TG 12:0_16:1_18:1

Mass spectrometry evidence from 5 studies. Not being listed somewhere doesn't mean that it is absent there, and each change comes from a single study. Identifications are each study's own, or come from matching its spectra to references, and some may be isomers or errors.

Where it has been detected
- HCT116 spheroids (Homo sapiens); 1 study
- HT-29 spheroids (Homo sapiens); 1 study
- blood plasma (Homo sapiens); 1 study
- white adipose tissue (Homo sapiens); 1 study
- liver (Mus musculus); 1 study
- inguinal adipose tissue (Mus musculus); 1 study
- perigonadal adipose tissue (Mus musculus); 1 study
- perigonadal white adipose tissue (Mus musculus); 1 study

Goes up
- PFOA vs vehicle [liver of male humanized PPARa mice]: 3.7x (n=5)

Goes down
- adipocyte-specific HSL knockout vs control [perigonadal white adipose tissue of adult mice]: 1.9x (n=4)